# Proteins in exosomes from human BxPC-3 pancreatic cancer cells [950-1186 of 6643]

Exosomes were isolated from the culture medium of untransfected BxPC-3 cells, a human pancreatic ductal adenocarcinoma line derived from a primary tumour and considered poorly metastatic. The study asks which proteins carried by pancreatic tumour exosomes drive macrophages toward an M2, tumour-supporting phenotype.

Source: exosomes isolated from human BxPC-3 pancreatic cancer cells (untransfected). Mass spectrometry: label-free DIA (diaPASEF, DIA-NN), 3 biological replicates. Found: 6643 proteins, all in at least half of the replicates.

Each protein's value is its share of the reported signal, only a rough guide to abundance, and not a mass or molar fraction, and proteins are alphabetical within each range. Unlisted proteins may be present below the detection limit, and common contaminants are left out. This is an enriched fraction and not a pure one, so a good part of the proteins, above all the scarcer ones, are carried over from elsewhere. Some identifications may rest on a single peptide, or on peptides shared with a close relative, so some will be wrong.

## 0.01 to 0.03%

| gene name | accession | name | annotated in |
| --- | --- | --- | --- |
| ABRACL | Q9P1F3 | Costars family protein ABRACL |  |
| ACO1 | P21399 | Cytoplasmic aconitate hydratase | cytoplasm and cytosol |
| ACTA1 | P68133 | Actin, alpha skeletal muscle | cytoplasm and cytoskeleton |
| ACTBL2 | Q562R1 | Beta-actin-like protein 2 | cytoplasm and cytoskeleton |
| ADGRE5 | P48960 | Adhesion G protein-coupled receptor E5 | cell membrane and secreted |
| ADSS2 | P30520 | Adenylosuccinate synthetase isozyme 2 | cytoplasm and mitochondrion |
| AHSA1 | O95433 | Activator of 90 kDa heat shock protein ATPase homolog 1 | cytoplasm and cytosol |
| ALDOC | P09972 | Fructose-bisphosphate aldolase C |  |
| AP2M1 | Q96CW1 | AP-2 complex subunit mu | cell membrane and membrane |
| AP3M1 | Q9Y2T2 | AP-3 complex subunit mu-1 | Golgi and cytoplasmic vesicle membrane |
| APLP2 | Q06481 | Amyloid beta precursor like protein 2 | cell membrane and nucleus |
| ARFGEF1 | Q9Y6D6 | Brefeldin A-inhibited guanine nucleotide-exchange protein 1 | cytoplasm and perinuclear region |
| ARHGEF2 | Q92974 | Rho guanine nucleotide exchange factor 2 | cytoplasm and cytoskeleton |
| ARL8B | Q9NVJ2 | ADP-ribosylation factor-like protein 8B | late endosome membrane and lysosome |
| ARPC1A | Q92747 | Actin-related protein 2/3 complex subunit 1A | cytoplasm and cytoskeleton |
| ARPC5L | Q9BPX5 | Actin-related protein 2/3 complex subunit 5-like protein | cytoplasm and cytoskeleton |
| B3GAT3 | O94766 | Galactosylgalactosylxylosylprotein 3-beta-glucuronosyltransferase 3 | Golgi |
| BRD2 | P25440 | Bromodomain-containing protein 2 | nucleus and chromosome |
| BRIX1 | Q8TDN6 | Ribosome biogenesis protein BRX1 homolog | nucleus and nucleolus |
| CAND1 | Q86VP6 | Cullin-associated NEDD8-dissociated protein 1 | cytoplasm and nucleus |
| CD151 | P48509 | CD151 antigen | cell membrane |
| CD82 | P27701 | CD82 antigen | cell membrane and cytoplasmic vesicle |
| CDK1 | P06493 | Cyclin-dependent kinase 1 | nucleus and cytoplasm |
| CDK11B | P21127 | Cyclin-dependent kinase 11B | cytoplasm and nucleus |
| CELF2 | O95319 | CUGBP Elav-like family member 2 | nucleus and cytoplasm |
| CFB | P00751 | Complement factor B | secreted and cell surface |
| CHD4 | Q14839 | Chromodomain-helicase-DNA-binding protein 4 | nucleus and cytoplasm |
| CHMP4A | Q9BY43 | Charged multivesicular body protein 4a | cytoplasmic vesicle membrane and late endosome membrane |
| CLNS1A | P54105 | Methylosome subunit pICln | cytoplasm and cytosol |
| CMPK1 | P30085 | UMP-CMP kinase | nucleus and cytoplasm |
| CNBP | P62633 | CCHC-type zinc finger nucleic acid binding protein | nucleus and cytoplasm |
| COL6A1 | P12109 | Collagen alpha-1(VI) chain | secreted and extracellular space |
| CORO1C | Q9ULV4 | Coronin-1C | cell membrane and cell projection |
| COX7A2 | P14406 | Cytochrome c oxidase subunit 7A2, mitochondrial | mitochondrion |
| CPNE8 | Q86YQ8 | Copine-8 |  |
| CSE1L | P55060 | Exportin-2 | cytoplasm and nucleus |
| CTR9 | Q6PD62 | RNA polymerase-associated protein CTR9 homolog | nucleus |
| CTSB | P07858 | Cathepsin B | lysosome and melanosome |
| CTSL | P07711 | Procathepsin L | lysosome and apical cell membrane |
| CYB5B | O43169 | Cytochrome b5 type B | mitochondrion |
| CYB5R3 | P00387 | NADH-cytochrome b5 reductase 3 | endoplasmic reticulum and mitochondrion |
| CYBB | P04839 | NADPH oxidase 2 | cell membrane |
| CYC1 | P08574 | Cytochrome c1, heme protein, mitochondrial | mitochondrion |
| CYRIB | Q9NUQ9 | CYFIP-related Rac1 interactor B | membrane and mitochondrion |
| DDB1 | Q16531 | DNA damage-binding protein 1 | cytoplasm and nucleus |
| DDX1 | Q92499 | ATP-dependent RNA helicase DDX1 | nucleus and cytoplasm |
| DDX23 | Q9BUQ8 | Probable ATP-dependent RNA helicase DDX23 | nucleus and chromosome |
| DDX27 | Q96GQ7 | Probable ATP-dependent RNA helicase DDX27 | nucleus and nucleolus |
| DGCR8 | Q8WYQ5 | Microprocessor complex subunit DGCR8 | nucleus and nucleolus |
| DHX29 | Q7Z478 | ATP-dependent RNA helicase DHX29 | cytoplasm |
| DKC1 | O60832 | H/ACA ribonucleoprotein complex subunit DKC1 | nucleus and nucleolus |
| DLST | P36957 | Dihydrolipoyllysine-residue succinyltransferase component of 2-oxoglutarate dehydrogenase complex, mitochondrial | mitochondrion and nucleus |
| DNAJC7 | Q99615 | DnaJ homolog subfamily C member 7 | cytoplasm and nucleus |
| DNM1L | O00429 | Dynamin-1-like protein | cytoplasm and cytosol |
| DNMT1 | P26358 | DNA (cytosine-5)-methyltransferase 1 | nucleus |
| DPP7 | Q9UHL4 | Dipeptidyl peptidase 2 | lysosome and cytoplasmic vesicle |
| DUT | P33316 | Deoxyuridine 5'-triphosphate nucleotidohydrolase, mitochondrial | nucleus and mitochondrion |
| DYNC1LI1 | Q9Y6G9 | Cytoplasmic dynein 1 light intermediate chain 1 | cytoplasm and chromosome |
| EFHD2 | Q96C19 | EF-hand domain-containing protein D2 | membrane raft |
| EFTUD2 | Q15029 | 116 kDa U5 small nuclear ribonucleoprotein component | nucleus |
| EIF3M | Q7L2H7 | Eukaryotic translation initiation factor 3 subunit M | cytoplasm |
| EIF4E | P06730 | Eukaryotic translation initiation factor 4E | cytoplasm and p-body |
| EIF4H | Q15056 | Eukaryotic translation initiation factor 4H | cytoplasm and perinuclear region |
| EIF5 | P55010 | Eukaryotic translation initiation factor 5 | cytoplasm |
| ELOB | Q15370 | Elongin-B | nucleus |
| EMB | Q6PCB8 | Embigin | cell membrane and synapse |
| ENG | P17813 | Endoglin | cell membrane |
| ESYT1 | Q9BSJ8 | Extended synaptotagmin-1 | endoplasmic reticulum and cell membrane |
| ESYT2 | A0FGR8 | Extended synaptotagmin-2 | cell membrane and endoplasmic reticulum |
| ETFB | P38117 | Electron transfer flavoprotein subunit beta | mitochondrion |
| F11R | Q9Y624 | Junctional adhesion molecule A | cell junction and tight junction |
| FCGRT | P55899 | IgG receptor FcRn large subunit p51 | cell membrane and endosome membrane |
| FDPS | P14324 | Farnesyl pyrophosphate synthase | cytoplasm |
| FH | P07954 | Fumarate hydratase, mitochondrial | mitochondrion and cytoplasm |
| FHOD1 | Q9Y613 | FH1/FH2 domain-containing protein 1 | cytoplasm and cytoskeleton |
| FKBP2 | P26885 | Peptidyl-prolyl cis-trans isomerase FKBP2 | endoplasmic reticulum |
| FTH1 | P02794 | Ferritin heavy chain | cytoplasm and lysosome |
| FTL | P02792 | Ferritin light chain | cytoplasmic vesicle and autophagosome |
| G3BP2 | Q9UN86 | Ras GTPase-activating protein-binding protein 2 | cytoplasm and stress granule |
| GAK | O14976 | Cyclin-G-associated kinase | cytoplasm and perinuclear region |
| GCA | P28676 | Grancalcin | cytoplasm and cytoplasmic granule membrane |
| GCLM | P48507 | Glutamate--cysteine ligase regulatory subunit |  |
| GCN1 | Q92616 | Stalled ribosome sensor GCN1 | cytoplasm |
| GMPR2 | Q9P2T1 | GMP reductase 2 |  |
| GRK2 | P25098 | Beta-adrenergic receptor kinase 1 | cytoplasm and cell membrane |
| GSTM1 | P09488 | Glutathione S-transferase Mu 1 | cytoplasm |
| HCK | P08631 | Tyrosine-protein kinase HCK | lysosome and membrane |
| HCLS1 | P14317 | Hematopoietic lineage cell-specific protein | membrane and cytoplasm |
| HDAC2 | Q92769 | Histone deacetylase 2 | nucleus and cytoplasm |
| HDLBP | Q00341 | Vigilin | cytoplasm and nucleus |
| HEXA | P06865 | Beta-hexosaminidase subunit alpha | lysosome |
| HLA-F | P30511 | HLA class I histocompatibility antigen, alpha chain F | cell membrane and early endosome membrane |
| HNRNPDL | O14979 | Heterogeneous nuclear ribonucleoprotein D-like | nucleus and cytoplasm |
| HPCAL1 | P37235 | Hippocalcin-like protein 1 | membrane |
| HPRT1 | P00492 | Hypoxanthine-guanine phosphoribosyltransferase | cytoplasm |
| HSD17B12 | Q53GQ0 | Very-long-chain 3-oxoacyl-CoA reductase | endoplasmic reticulum |
| IDE | P14735 | Insulin-degrading enzyme | cytoplasm and cytosol |
| IGF1 | P05019 | Insulin-like growth factor 1 | secreted |
| IGF2BP2 | Q9Y6M1 | Insulin-like growth factor 2 mRNA-binding protein 2 | nucleus and cytoplasm |
| IGF2BP3 | O00425 | Insulin-like growth factor 2 mRNA-binding protein 3 | nucleus and cytoplasm |
| IL1RN | P18510 | Interleukin-1 receptor antagonist protein | secreted and cytoplasm |
| ILF3 | Q12906 | Interleukin enhancer-binding factor 3 | nucleus and nucleolus |
| IPO5 | O00410 | Importin-5 | cytoplasm and nucleus |
| ITGB3 | P05106 | Integrin beta-3 | cell membrane and cell projection |
| ITGB5 | P18084 | Integrin beta-5 | cell membrane |
| ITGB7 | P26010 | Integrin beta-7 | cell membrane |
| ITM2C | Q9NQX7 | Integral membrane protein 2C | lysosome and cell membrane |
| KCNAB2 | Q13303 | Voltage-gated potassium channel subunit beta-2 | cytoplasm and membrane |
| KHSRP | Q92945 | Far upstream element-binding protein 2 | nucleus and cytoplasm |
| LAMTOR1 | Q6IAA8 | Ragulator complex protein LAMTOR1 | lysosome and late endosome membrane |
| LANCL1 | O43813 | Glutathione S-transferase LANCL1 | cytoplasm and cell membrane |
| LIMS1 | P48059 | LIM and senescent cell antigen-like-containing domain protein 1 | cell junction and focal adhesion |
| LIPA | P38571 | Lysosomal acid lipase/cholesteryl ester hydrolase | lysosome |
| LRP1 | Q07954 | Prolow-density lipoprotein receptor-related protein 1 | cell membrane and membrane |
| LRPPRC | P42704 | Leucine-rich PPR motif-containing protein, mitochondrial | mitochondrion and nucleus |
| LRRC59 | Q96AG4 | Leucine-rich repeat-containing protein 59 | microsome membrane and endoplasmic reticulum |
| LSM6 | P62312 | U6 snRNA-associated Sm-like protein LSm6 | cytoplasm and nucleus |
| LUC7L3 | O95232 | Luc7-like protein 3 | nucleus |
| LYPLA2 | O95372 | Acyl-protein thioesterase 2 | cytoplasm |
| MBD5 | Q9P267 | Methyl-CpG-binding domain protein 5 | nucleus and chromosome |
| MCM3 | P25205 | DNA replication licensing factor MCM3 | nucleus and chromosome |
| MCM6 | Q14566 | DNA replication licensing factor MCM6 | nucleus and chromosome |
| MCTS1 | Q9ULC4 | Malignant T-cell-amplified sequence 1 | cytoplasm |
| MGAT2 | Q10469 | Alpha-1,6-mannosyl-glycoprotein 2-beta-N-acetylglucosaminyltransferase | Golgi |
| MGST2 | Q99735 | Microsomal glutathione S-transferase 2 | endoplasmic reticulum and microsome membrane |
| MLEC | Q14165 | Malectin | endoplasmic reticulum |
| MOV10 | Q9HCE1 | Helicase MOV-10 | cytoplasm and p-body |
| MTREX | P42285 | Exosome RNA helicase MTR4 | nucleus and nucleoplasm |
| MUC5AC | P98088 | Mucin-5AC | secreted |
| MYO18A | Q92614 | Unconventional myosin-XVIIIa | Golgi and cytoplasm |
| NAA10 | P41227 | N-alpha-acetyltransferase 10 | cytoplasm and nucleus |
| NAP1L4 | Q99733 | Nucleosome assembly protein 1-like 4 | nucleus and cytoplasm |
| NAPA | P54920 | Alpha-soluble NSF attachment protein | cell membrane |
| NEK9 | Q8TD19 | Serine/threonine-protein kinase Nek9 | cytoplasm and nucleus |
| NNT | Q13423 | NAD(P) transhydrogenase, mitochondrial | mitochondrion |
| NPC2 | P61916 | NPC intracellular cholesterol transporter 2 | secreted and endoplasmic reticulum |
| NRP2 | O60462 | Neuropilin-2 | membrane and secreted |
| NUCB2 | P80303 | Nucleobindin-2 | Golgi and membrane |
| NUDC | Q9Y266 | Nuclear migration protein nudC | cytoplasm and cytoskeleton |
| OXSR1 | O95747 | Serine/threonine-protein kinase OSR1 | cytoplasm |
| PACC1 | Q9H813 | Proton-activated chloride channel | cell membrane |
| PAK2 | Q13177 | Serine/threonine-protein kinase PAK 2 | cytoplasm and nucleus |
| PCYT2 | Q99447 | Ethanolamine-phosphate cytidylyltransferase |  |
| PEF1 | Q9UBV8 | Peflin | cytoplasm and endoplasmic reticulum |
| PGRMC1 | O00264 | Membrane-associated progesterone receptor component 1 | microsome membrane and smooth endoplasmic reticulum membrane |
| PIP4K2A | P48426 | Phosphatidylinositol 5-phosphate 4-kinase type-2 alpha | cell membrane and nucleus |
| PLAA | Q9Y263 | Phospholipase A-2-activating protein | nucleus and cytoplasm |
| PLAUR | Q03405 | Urokinase plasminogen activator surface receptor | cell membrane and cell projection |
| PMM2 | O15305 | Phosphomannomutase 2 | cytoplasm |
| POSTN | Q15063 | Periostin | Golgi and secreted |
| PPA1 | Q15181 | Inorganic pyrophosphatase | cytoplasm |
| PPP3R1 | P63098 | Calcineurin subunit B type 1 | cytoplasm and cytosol |
| PRDX4 | Q13162 | Peroxiredoxin-4 | cytoplasm and endoplasmic reticulum |
| PREP | P48147 | Prolyl endopeptidase | cytoplasm |
| PRG4 | Q92954 | Proteoglycan 4 | secreted |
| PRKAR2A | P13861 | cAMP-dependent protein kinase type II-alpha regulatory subunit | cytoplasm and cell membrane |
| PRKCD | Q05655 | Protein kinase C delta type | cytoplasm and perinuclear region |
| PRKCSH | P14314 | Glucosidase 2 subunit beta | endoplasmic reticulum |
| PRPF8 | Q6P2Q9 | Pre-mRNA-processing-splicing factor 8 | nucleus |
| PSMA1 | P25786 | Proteasome subunit alpha type-1 | cytoplasm and nucleus |
| PSMA2 | P25787 | Proteasome subunit alpha type-2 | cytoplasm and nucleus |
| PSMA4 | P25789 | Proteasome subunit alpha type-4 | cytoplasm and nucleus |
| PSMB2 | P49721 | Proteasome subunit beta type-2 | cytoplasm and nucleus |
| PSMC4 | P43686 | 26S proteasome regulatory subunit 6B | cytoplasm and nucleus |
| PSMD4 | P55036 | 26S proteasome non-ATPase regulatory subunit 4 |  |
| PSME1 | Q06323 | Proteasome activator complex subunit 1 |  |
| PTBP3 | O95758 | Polypyrimidine tract-binding protein 3 |  |
| PTPN7 | P35236 | Tyrosine-protein phosphatase non-receptor type 7 | cytoplasm and cytoskeleton |
| PTPRJ | Q12913 | Receptor-type tyrosine-protein phosphatase eta | cell membrane and cell projection |
| RAB5B | P61020 | Ras-related protein Rab-5B | cell membrane and early endosome membrane |
| RAB6A | P20340 | Ras-related protein Rab-6A | Golgi and cytoplasmic vesicle |
| RALB | P11234 | Ras-related protein Ral-B | cell membrane and midbody |
| RALY | Q9UKM9 | RNA-binding protein Raly | nucleus |
| RBM17 | Q96I25 | Splicing factor 45 | nucleus |
| RBM3 | P98179 | RNA-binding protein 3 | nucleus and cytoplasm |
| RNPEP | Q9H4A4 | Aminopeptidase B | secreted |
| RPN2 | P04844 | Dolichyl-diphosphooligosaccharide--protein glycosyltransferase subunit 2 | endoplasmic reticulum |
| RPS21 | P63220 | Small ribosomal subunit protein eS21 | cytoplasm and cytosol |
| RSU1 | Q15404 | Ras suppressor protein 1 |  |
| SCARB2 | Q14108 | Lysosome membrane protein 2 | lysosome |
| SEPTIN11 | Q9NVA2 | Septin-11 | cytoplasm and cytoskeleton |
| SEPTIN7 | Q16181 | Septin-7 | cytoplasm and chromosome |
| SEPTIN9 | Q9UHD8 | Septin-9 | cytoplasm and cytoskeleton |
| SERINC3 | Q13530 | Serine incorporator 3 | cell membrane and Golgi |
| SERPINA3 | P01011 | Alpha-1-antichymotrypsin | secreted |
| SF3B1 | O75533 | Splicing factor 3B subunit 1 | nucleus |
| SH3GLB1 | Q9Y371 | Endophilin-B1 | cytoplasm and Golgi |
| SLC2A1 | P11166 | Solute carrier family 2, facilitated glucose transporter member 1 | cell membrane and melanosome |
| SLC2A3 | P11169 | Solute carrier family 2, facilitated glucose transporter member 3 | cell membrane and perikaryon |
| SLC38A2 | Q96QD8 | Sodium-coupled neutral amino acid symporter 2 | cell membrane |
| SMAP2 | Q8WU79 | Stromal membrane-associated protein 2 | cytoplasm |
| SMARCC1 | Q92922 | SWI/SNF complex subunit SMARCC1 | nucleus and cytoplasm |
| SNRPB | P14678 | Small nuclear ribonucleoprotein-associated proteins B and B' | cytoplasm and cytosol |
| SNRPF | P62306 | Small nuclear ribonucleoprotein F | cytoplasm and cytosol |
| SNTB1 | Q13884 | Beta-1-syntrophin | cell membrane and sarcolemma |
| SNX3 | O60493 | Sorting nexin-3 | early endosome and cytoplasmic vesicle |
| SRC | P12931 | Proto-oncogene tyrosine-protein kinase Src | cell membrane and mitochondrion |
| SRGAP2 | O75044 | SLIT-ROBO Rho GTPase-activating protein 2 | cell membrane and cell projection |
| SRP54 | P61011 | Signal recognition particle subunit SRP54 | nucleus and cytoplasm |
| SRP72 | O76094 | Signal recognition particle subunit SRP72 | cytoplasm and endoplasmic reticulum |
| SRRM2 | Q9UQ35 | Serine/arginine repetitive matrix protein 2 | nucleus |
| SSR4 | P51571 | Translocon-associated protein subunit delta | endoplasmic reticulum |
| STK24 | B4DR80 | non-specific serine/threonine protein kinase |  |
| STK26 | Q9P289 | Serine/threonine-protein kinase 26 | cytoplasm and Golgi |
| STK3 | Q13188 | Serine/threonine-protein kinase 3 | cytoplasm and nucleus |
| STRAP | Q9Y3F4 | Serine-threonine kinase receptor-associated protein | cytoplasm and nucleus |
| STT3A | P46977 | Dolichyl-diphosphooligosaccharide--protein glycosyltransferase subunit STT3A | endoplasmic reticulum |
| STX12 | Q86Y82 | Syntaxin-12 | endosome membrane and Golgi |
| STX4 | Q12846 | Syntaxin-4 | cell membrane and cell projection |
| STX7 | O15400 | Syntaxin-7 | early endosome membrane |
| SURF4 | O15260 | Surfeit locus protein 4 | endoplasmic reticulum and Golgi |
| TAPBP | O15533 | Tapasin | endoplasmic reticulum |
| TBCA | O75347 | Tubulin-specific chaperone A | cytoplasm and cytoskeleton |
| TGFBI | Q15582 | Transforming growth factor-beta-induced protein ig-h3 | secreted and extracellular space |
| THBS4 | P35443 | Thrombospondin-4 | endoplasmic reticulum and sarcoplasmic reticulum |
| TMED7 | Q9Y3B3 | Transmembrane emp24 domain-containing protein 7 | endoplasmic reticulum and Golgi |
| TMX1 | Q9H3N1 | Thioredoxin-related transmembrane protein 1 | endoplasmic reticulum and mitochondrion |
| TOP2B | Q02880 | DNA topoisomerase 2-beta | nucleus and nucleolus |
| TPD52L2 | O43399 | Tumor protein D54 |  |
| TSR1 | Q2NL82 | Pre-rRNA-processing protein TSR1 homolog | nucleus and nucleolus |
| UBA2 | Q9UBT2 | SUMO-activating enzyme subunit 2 | cytoplasm and nucleus |
| UBA6 | A0AVT1 | Ubiquitin-like modifier-activating enzyme 6 |  |
| UBA7 | P41226 | Ubiquitin-like modifier-activating enzyme 7 | cytoplasm and nucleus |
| UBE2NL | Q5JXB2 | Putative ubiquitin-conjugating enzyme E2 N-like |  |
| UCHL5 | Q9Y5K5 | Ubiquitin carboxyl-terminal hydrolase isozyme L5 | cytoplasm and nucleus |
| UGP2 | Q16851 | UTP--glucose-1-phosphate uridylyltransferase | cytoplasm |
| UPF1 | Q92900 | Regulator of nonsense transcripts 1 | cytoplasm and p-body |
| UQCRC1 | P31930 | Cytochrome b-c1 complex subunit 1, mitochondrial | mitochondrion |
| USP14 | P54578 | Ubiquitin carboxyl-terminal hydrolase 14 | cytoplasm and cell membrane |
| UTP11 | Q9Y3A2 | Probable U3 small nucleolar RNA-associated protein 11 | nucleus and nucleolus |
| VAPA | Q9P0L0 | Vesicle-associated membrane protein-associated protein A | endoplasmic reticulum and cell membrane |
| VAT1 | Q99536 | Synaptic vesicle membrane protein VAT-1 homolog | cytoplasm and mitochondrion |
| VAV1 | P15498 | Proto-oncogene vav |  |
| VTI1B | Q9UEU0 | Vesicle transport through interaction with t-SNAREs homolog 1B | early endosome membrane and late endosome membrane |
| WIPF1 | O43516 | WAS/WASL-interacting protein family member 1 | cytoplasmic vesicle and cytoplasm |
| XPO1 | O14980 | Exportin-1 | cytoplasm and nucleus |
| ZYX | Q15942 | Zyxin | cytoplasm and cytoskeleton |